Metabolites identified in white onion bulb by C18 reversed-phase LC-MS/MS (positive mode)

White onion bulbs (Allium cepa), bought as food, were extracted with ethanol and analysed by reversed-phase liquid chromatography with tandem mass spectrometry in positive ion mode. Compounds were named by matching their fragment spectra to reference libraries, so only a small subset of the bulb's metabolites is covered.

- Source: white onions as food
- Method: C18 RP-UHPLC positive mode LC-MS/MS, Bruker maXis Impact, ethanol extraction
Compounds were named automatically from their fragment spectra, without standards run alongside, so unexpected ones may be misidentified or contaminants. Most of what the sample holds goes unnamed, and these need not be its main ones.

- Glu-Tyr
- Histidine
- Phenylalanine
- Tryptophan
- Tyrosine

Most identifications are free amino acids, mainly aromatic ones (phenylalanine, tyrosine, tryptophan) plus histidine. Onions are known for abundant gamma-glutamyl peptides, and the Glu-Tyr match may correspond to gamma-glutamyl-tyrosine, although a spectral match cannot tell the gamma linkage from the ordinary peptide bond.